Bos taurus CD9 – CD9 antigen

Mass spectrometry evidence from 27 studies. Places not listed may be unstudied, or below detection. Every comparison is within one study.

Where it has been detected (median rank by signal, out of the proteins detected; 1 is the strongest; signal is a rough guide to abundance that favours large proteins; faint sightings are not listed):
* myoblasts  #120 of 4800 (1 study)
* sour cream (microbial community with Bos taurus)  #60 of 400 (1 study)
* kefir (microbial community with Bos taurus)  #60 of 390 (1 study)
* milk  #71 of 400 (3 studies, 64 to 110)
* cottage cheese (microbial community with Bos taurus)  #95 of 700 (1 study)
* milk somatic cells  #140 of 1500 (1 study)
* blood serum  #77 of 400 (1 study)
* milk (Bos mutus with Bos taurus)  #80 of 410 (1 study)
* Brie cheese (microbial community with Bos taurus)  #150 of 1400 (1 study)
* yogurt (microbial community with Bos taurus)  #100 of 580 (1 study)
* submandibular gland  #370 of 3100 (1 study)
* endometrial epithelial cells  #400 of 1700 (1 study)
* cerebral cortex  #430 of 1200 (1 study)
* testis  #1100 of 4400 (1 study)
* corpus luteum  #760 of 1700 (1 study)
* sperm  #870 of 1700 (3 studies, 660 to 1200)
* cumulus cells  #1100 of 2100 (1 study)
* arcuate nucleus  #1700 of 4300 (1 study)
* rumen epithelium  #1500 of 3000 (1 study)
* kidney  #2800 of 5200 (1 study)

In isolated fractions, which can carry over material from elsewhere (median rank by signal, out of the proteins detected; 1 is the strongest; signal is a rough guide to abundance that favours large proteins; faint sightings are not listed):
* seminal plasma, extracellular vesicles  #7 of 1800 (1 study)
* uterine fluid, extracellular vesicles  #26 of 2100 (1 study)
* infant formula, extracellular vesicles  #17 of 480 (1 study)
* blood serum, filter-retained particles  #56 of 1100 (1 study)
* rod outer segments, membranes  #94 of 2900 (1 study)
* milk, extracellular vesicles  #60 of 500 (2 studies, 10 to 110)
* fetal bovine serum, small extracellular vesicles  #79 of 800 (1 study)
* heart, mitochondria  #630 of 3500 (1 study)

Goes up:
* injury plus cytokines vs untreated, in culture medium of knee articular cartilage explants from 1-2-week-old calves: 1.6-fold (n=3)
* pregnancy month >7 vs month 1-2, in corpus luteum of German Fleckvieh dairy cows: 1.8-fold (n=8)
* conventional differentiation medium vs undifferentiated myoblasts in myoblast medium, in primary bovine myoblast lines derived from skeletal muscle and expanded in culture: 2-fold (n=2)

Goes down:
* dexamethasone vs untreated, in culture medium of knee articular cartilage explants from 1-2-week-old calves: 3.3-fold (n=3)
* dexamethasone vs none, both after mechanical injury, in culture medium of knee articular cartilage explants from 1-2-week-old calves: 3-fold (n=3)

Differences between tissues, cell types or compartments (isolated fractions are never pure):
* outer cortex region 2 vs inner cortex, in insoluble fraction of lens cortex fiber cells from bovine lenses: 2.5-fold higher (n=4)